# Drosophila melanogaster mt:CoI – Cytochrome c oxidase subunit 1

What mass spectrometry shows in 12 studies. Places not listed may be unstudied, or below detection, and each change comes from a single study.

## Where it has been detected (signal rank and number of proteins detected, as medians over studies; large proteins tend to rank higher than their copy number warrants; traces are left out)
- whole body	no. 240 of 3100 (3 studies, 150 to 1200)
- prepupa	no. 640 of 6900 (1 study)
- flight muscle	no. 460 of 2200 (1 study)
- head	no. 720 of 5300 (3 studies, 410 to 1900)
- midgut	no. 540 of 2400 (1 study)
- larva	no. 1100 of 5100 (2 studies)
- testis	no. 1700 of 5700 (1 study)

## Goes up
- lgl mutant vs wild type, at 18 h [heads of adult Drosophila melanogaster]: 1.9x (n=3)

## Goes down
- P. entomophila infection (16 h) vs uninfected [dissected guts of adult female Drosophila melanogaster]: 2.7x (n=5)